## NRPB9B, DNA-directed RNA polymerases II, IV and V subunit 9B in Arabidopsis thaliana [Q8L5V0]

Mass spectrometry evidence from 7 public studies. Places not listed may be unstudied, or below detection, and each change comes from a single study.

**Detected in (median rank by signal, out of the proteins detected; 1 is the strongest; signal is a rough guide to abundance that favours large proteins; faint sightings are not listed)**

cell suspension culture — no. 2400 of 4800 (1 study)
cultured cells — no. 2500 of 4700 (2 studies, 1100 to 3900)
whole plant — no. 5500 of 10000 (1 study)

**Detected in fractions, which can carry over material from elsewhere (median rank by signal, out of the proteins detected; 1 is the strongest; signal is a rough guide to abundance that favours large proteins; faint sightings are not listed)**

cell suspension culture, soluble fraction — no. 700 of 6000 (1 study)

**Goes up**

carbon starvation vs control with carbon, in atg8 nine-gene mutant — Arabidopsis thaliana plants — 5.4× (n=4)

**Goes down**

carbon starvation vs control with carbon, in atg7 knockout — Arabidopsis thaliana plants — 1.9× (n=4)

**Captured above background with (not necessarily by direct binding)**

CASP1-TurboID vs plasma membrane TurboID (SYP122) — streptavidin pull-downs from roots of Arabidopsis thaliana seedlings fed biotin — quantified only in CASP1-TurboID (n=3)